## rbm8a RNA-binding protein 8A in Danio rerio

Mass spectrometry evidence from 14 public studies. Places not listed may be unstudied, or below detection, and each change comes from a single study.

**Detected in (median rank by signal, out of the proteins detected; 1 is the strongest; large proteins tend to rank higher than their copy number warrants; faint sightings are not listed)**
- endothelial cells — rank 310 of 2000 (1 study)
- brain — rank 200 of 800 (1 study)
- gastrointestinal tract — rank 470 of 1700 (1 study)
- larval trunk — rank 1000 of 5700 (1 study)
- larva — rank 960 of 3700 (2 studies, 890 to 1000)
- PAC2 cells — rank 1300 of 6400 (1 study)
- liver — rank 1200 of 5200 (1 study)
- embryo — rank 1300 of 5700 (2 studies, 870 to 1800)
- eye — rank 1100 of 2700 (1 study)
- testis — rank 680 of 1100 (1 study)
- ventricle — rank 1500 of 5000 (1 study)
- atrium — rank 1700 of 5300 (1 study)
- retina — rank 880 of 1300 (1 study)

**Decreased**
- day 28 (late stationary phase) vs day 4 (early exponential phase), in zebrafish PAC2 embryonic cell line cultured cells: 1.5-fold (n=3)